## Bos taurus MICOS complex subunit MIC25 (CHCHD6)

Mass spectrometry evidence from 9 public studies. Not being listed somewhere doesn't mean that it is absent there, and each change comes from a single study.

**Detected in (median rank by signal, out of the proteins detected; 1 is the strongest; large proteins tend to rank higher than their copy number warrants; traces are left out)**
• sperm: no. 780 of 1700 (3 studies, 570 to 820)
• 4-6 cell embryo: no. 850 of 1600 (1 study)
• embryo: no. 950 of 1700 (1 study)
• 8-12 cell embryo: no. 1000 of 1600 (1 study)
• arcuate nucleus: no. 1900 of 4300 (1 study)
• testis: no. 3000 of 4400 (1 study)
• kidney: no. 3500 of 5200 (1 study)

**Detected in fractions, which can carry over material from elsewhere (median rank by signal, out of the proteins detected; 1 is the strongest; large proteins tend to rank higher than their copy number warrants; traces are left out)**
• rod outer segments, membranes: no. 860 of 2900 (1 study)